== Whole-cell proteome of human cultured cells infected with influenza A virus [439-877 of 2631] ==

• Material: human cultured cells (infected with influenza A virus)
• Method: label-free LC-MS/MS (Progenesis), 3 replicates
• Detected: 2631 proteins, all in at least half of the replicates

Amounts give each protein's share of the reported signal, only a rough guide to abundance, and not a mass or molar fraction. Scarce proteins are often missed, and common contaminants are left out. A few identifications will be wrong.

rank	symbol	amount (%)
439	RAB11B	0.037
440	RTCB	0.037
441	RBM4	0.037
442	BCAP31	0.037
443	ESYT1	0.037
444	TMSB10	0.037
445	ERP44	0.037
446	ALCAM	0.036
447	SUB1	0.036
448	RPL22	0.036
449	SNRPF	0.036
450	SLIRP	0.036
451	PSMA2	0.035
452	EEF1A2	0.035
453	GDI2	0.035
454	RPL18A	0.035
455	NACA	0.035
456	SF3A3	0.035
457	AK2	0.035
458	SF3B4	0.035
459	ALDH2	0.035
460	RPS20	0.034
461	EIF3B	0.034
462	SNRNP70	0.034
463	RPL7	0.034
464	RAP1B	0.034
465	MANF	0.034
466	EGFR	0.034
467	RPL27A	0.034
468	MAPRE1	0.034
469	ARL8B/ARL8A	0.034
470	MCM5	0.033
471	RPL13A	0.033
472	RUVBL2	0.033
473	SLC25A6	0.033
474	EIF6	0.033
475	XPO1	0.033
476	ARF1	0.033
477	PRP4K	0.033
478	USP7	0.033
479	SNRPA1	0.033
480	AHSA1	0.033
481	TBRG4	0.033
482	RPS14	0.032
483	ATP5PD	0.032
484	HK1	0.032
485	NPC2	0.032
486	PPA1	0.032
487	ANP32A	0.032
488	CYC1	0.031
489	MGST3	0.031
490	CRIP1	0.031
491	SNU13	0.031
492	RPS13	0.031
493	DLST	0.031
494	RPS26	0.031
495	PRPF8	0.031
496	COX5B	0.031
497	DDX6	0.031
498	PSMB3	0.031
499	YWHAB	0.031
500	XRN2	0.031
501	COPA	0.031
502	SNRPE	0.031
503	RPL21	0.03
504	KARS1	0.03
505	PSMC5	0.03
506	PSMB6	0.03
507	HINT1	0.03
508	RPS17	0.03
509	AP2B1	0.03
510	PSMD7	0.03
511	HSPA6	0.03
512	ATL3	0.03
513	TGM2	0.03
514	IGF2BP1	0.03
515	BCLAF1	0.03
516	NOLC1	0.03
517	MAGOHB	0.029
518	RPL32	0.029
519	TMED10	0.029
520	ANXA4	0.029
521	SOD1	0.029
522	RARS1	0.029
523	RPL18	0.029
524	TPM4	0.029
525	HINT2	0.029
526	NDUFAB1	0.029
527	NCBP1	0.029
528	CAPZB	0.029
529	MTCH2	0.029
530	JMJD6	0.029
531	TOMM22	0.029
532	SFXN1	0.029
533	NSFL1C	0.029
534	PSMC2	0.029
535	PSMB5	0.029
536	ANP32E	0.029
537	SEPTIN9	0.028
538	SERBP1	0.028
539	CYB5R3	0.028
540	SUCLG1	0.028
541	CTNND1	0.028
542	PRPF4	0.028
543	GNB1	0.028
544	CNPY2	0.028
545	NPLOC4	0.028
546	DARS1	0.028
547	RCC2	0.027
548	ANPEP	0.027
549	EMC1	0.027
550	MYO1B	0.027
551	CSE1L	0.027
552	PSMD13	0.027
553	HSDL2	0.027
554	ALDH3A2	0.027
555	CAPRIN1	0.027
556	COTL1	0.027
557	PSMA3	0.027
558	HSD17B12	0.027
559	SRSF6/SRSF4	0.027
560	CAP1	0.026
561	TCOF1	0.026
562	PPP2R1A	0.026
563	RPL17	0.026
564	ST13	0.026
565	CA12	0.026
566	CAV1	0.026
567	RPS25	0.026
568	NOMO2	0.026
569	AGPS	0.026
570	ACAA2	0.026
571	RPS5	0.026
572	PSMC4	0.026
573	RPL19	0.026
574	TMED7	0.026
575	PLS3	0.026
576	COX4I1	0.026
577	GSTK1	0.026
578	PGRMC1	0.026
579	RBM8A	0.025
580	EIF3I	0.025
581	ACSL3	0.025
582	NUP155	0.025
583	DAZAP1	0.025
584	GLRX3	0.025
585	SAR1A	0.025
586	FH	0.025
587	ATP5F1C	0.025
588	EWSR1	0.025
589	CHCHD3	0.025
590	ALDH7A1	0.025
591	RPL38	0.025
592	SRSF9	0.025
593	IGF2R	0.025
594	EIF1	0.025
595	CPSF6	0.025
596	EIF4G1/EIF4G3	0.024
597	TMX1	0.024
598	ATIC	0.024
599	BOP1	0.024
600	COPB2	0.024
601	ARF6/TRIM23	0.024
602	CSRP1	0.024
603	PPA2	0.024
604	ITGAV	0.024
605	CSNK2A1	0.024
606	RCN2	0.024
607	RPL31	0.024
608	RPS6	0.024
609	SUCLG2	0.024
610	CTNNA1	0.024
611	NPEPPS	0.024
612	SNRPD1	0.024
613	GTF2I	0.024
614	TUBB3	0.024
615	LMAN2	0.023
616	EHD1	0.023
617	TJP1	0.023
618	TIAL1	0.023
619	SRSF3	0.023
620	ACO2	0.023
621	ACTR3	0.023
622	PELP1	0.023
623	DCBLD2	0.023
624	CSTB	0.023
625	TPM1	0.023
626	MT-CO2	0.023
627	NUP153	0.023
628	ATP2B1/ATP2B2	0.023
629	TPM3	0.023
630	ACIN1	0.022
631	RPS11	0.022
632	VPS35	0.022
633	BRIX1	0.022
634	CAST	0.022
635	KPNA2	0.022
636	IDH3B	0.022
637	CD9	0.022
638	MARS1	0.022
639	EPHA2	0.022
640	EIF3F	0.022
641	CBX5	0.022
642	SARNP	0.022
643	PSMC1	0.022
644	EIF3CL	0.022
645	STRAP	0.022
646	FKBP3	0.022
647	USP5	0.022
648	LMAN1	0.022
649	HEATR1	0.022
650	UQCRB	0.022
651	BLVRB	0.021
652	PSMC6	0.021
653	GSTO1	0.021
654	CAPZA1	0.021
655	GOLGB1	0.021
656	PFAS	0.021
657	DDX39A	0.021
658	MTREX	0.021
659	LAMP1	0.021
660	PDCD6IP	0.021
661	NOP58	0.021
662	ATP5PF	0.021
663	PLIN3	0.021
664	RPL11	0.021
665	U2AF1	0.021
666	RPS28	0.021
667	ACTR1A/ACTR1B	0.021
668	GNB2	0.021
669	TACO1	0.021
670	FUBP3	0.021
671	RTRAF	0.021
672	DUT	0.021
673	WDR43	0.021
674	MLEC	0.021
675	CTTN	0.021
676	NARS1	0.021
677	NSUN2	0.021
678	BSG	0.021
679	HEXB	0.021
680	LUC7L3	0.021
681	RAB14	0.021
682	SSR4	0.02
683	PITRM1	0.02
684	SURF4	0.02
685	RANBP2/RGPD3	0.02
686	RANGAP1	0.02
687	IPO7	0.02
688	MYDGF	0.02
689	PSME2	0.02
690	TM9SF3	0.02
691	FAF2	0.02
692	SLC25A13	0.02
693	PSAT1	0.02
694	COMT	0.02
695	HUWE1	0.02
696	LONP2	0.02
697	AK3	0.02
698	UQCRH	0.02
699	ZC3HAV1	0.02
700	GNG12	0.02
701	MTHFD1	0.02
702	FABP5	0.02
703	DLAT	0.02
704	NIPSNAP1	0.019
705	TRMT1L	0.019
706	RALY	0.019
707	DARS2	0.019
708	NDUFS3	0.019
709	HMGB3	0.019
710	SKP1	0.019
711	RPL10	0.019
712	NCEH1	0.019
713	TIMM13	0.019
714	SRP14	0.019
715	PPP2CB	0.019
716	NAMPT	0.019
717	RBM25	0.019
718	ZMPSTE24	0.019
719	SRRT	0.019
720	NDUFA8	0.019
721	CAPN2	0.019
722	CHORDC1	0.019
723	TPT1	0.019
724	RPS24	0.018
725	CTBP2	0.018
726	PSMD3	0.018
727	EIF3L	0.018
728	PABPN1	0.018
729	PPP1CB	0.018
730	PTRH2	0.018
731	EIF3H	0.018
732	NME1	0.018
733	NPM3	0.018
734	RPL35	0.018
735	SRSF10	0.018
736	RPL36	0.018
737	HMOX1	0.018
738	PSME1	0.018
739	LETM1	0.018
740	PCYOX1	0.018
741	SAFB	0.018
742	AKAP12	0.018
743	COX7A2	0.018
744	PTGR1	0.018
745	SEPTIN7	0.018
746	PEBP1	0.018
747	HNRNPH2	0.018
748	TUBA1C	0.017
749	SFN	0.017
750	AP2A2	0.017
751	MAVS	0.017
752	ABCC1	0.017
753	GRSF1	0.017
754	IPO5/RANBP6	0.017
755	POLR2E	0.017
756	EIF3E	0.017
757	NAPA	0.017
758	VAPA	0.017
759	CNTN1	0.017
760	TSFM	0.017
761	COPB1	0.017
762	PYGB	0.017
763	EHD2	0.017
764	PPM1G	0.017
765	NUP93	0.017
766	MARCKS	0.017
767	FKBP2	0.017
768	JUP	0.017
769	ZNF207	0.017
770	CD109	0.017
771	ITGB5	0.017
772	EIF4H	0.017
773	SRP9	0.017
774	NDUFA5	0.017
775	GLG1	0.017
776	UBE2N	0.017
777	TXNDC17	0.017
778	RBMX	0.017
779	HEXIM1	0.017
780	ARPC1B	0.017
781	TRMT10C	0.017
782	CSTF1	0.017
783	LGALS3	0.017
784	DNAJB1	0.017
785	MAP4	0.017
786	PSMB4	0.017
787	GRHPR	0.016
788	AIMP1	0.016
789	NSDHL	0.016
790	ACBD3	0.016
791	NIT2	0.016
792	QARS1	0.016
793	ALDH1B1	0.016
794	KIF5B	0.016
795	HDLBP	0.016
796	PSMD12	0.016
797	GARS1	0.016
798	ATP6V1A	0.016
799	PDLIM1	0.016
800	TIMM9	0.016
801	CUL4B	0.016
802	FDXR	0.016
803	MESD	0.016
804	RAB10	0.016
805	ATP5PB	0.016
806	DEK	0.016
807	RPA3	0.016
808	PNPT1	0.016
809	GNS	0.016
810	CD59	0.016
811	DECR1	0.016
812	PAICS	0.016
813	PTGES	0.016
814	PDHB	0.016
815	PDHA1	0.016
816	DNAJA3	0.016
817	SDHB	0.016
818	CTNNB1	0.016
819	SLC25A10	0.016
820	NUDC	0.015
821	ME2	0.015
822	HDAC2	0.015
823	RPS21	0.015
824	EIF2S2	0.015
825	SUMF2	0.015
826	RPS23	0.015
827	RPL14	0.015
828	PTGES2	0.015
829	UGGT1	0.015
830	LARS1	0.015
831	PSPC1	0.015
832	EIF3M	0.015
833	SCP2	0.015
834	NKRF	0.015
835	HTATIP2	0.015
836	RHOG	0.015
837	POLDIP2	0.015
838	FEN1	0.015
839	SEC13	0.015
840	ACTR2	0.015
841	CLPTM1	0.015
842	BTF3	0.015
843	TNPO1	0.015
844	RPS9	0.015
845	ELOB	0.015
846	RANBP1	0.015
847	DNAJB11	0.014
848	TRA2A	0.014
849	TPD52L2	0.014
850	DBI	0.014
851	SNRPA	0.014
852	TECR	0.014
853	AP2A1	0.014
854	NUP205/GRM1	0.014
855	MTDH	0.014
856	FAM136A	0.014
857	SCAMP3	0.014
858	NUP214	0.014
859	ATP6V0D1	0.014
860	PNP	0.014
861	LACTB2	0.014
862	SCFD1	0.014
863	NDUFV1	0.014
864	GNL3	0.014
865	NUP50	0.014
866	CHCHD2	0.014
867	DDX27	0.014
868	PSMB2	0.014
869	PAFAH1B3	0.014
870	FAU	0.014
871	STAT1	0.014
872	GSPT1	0.014
873	RAB2A	0.013
874	NOL11	0.013
875	RTN3	0.013
876	SLC2A1	0.013
877	TUBB4B/TUBB8	0.013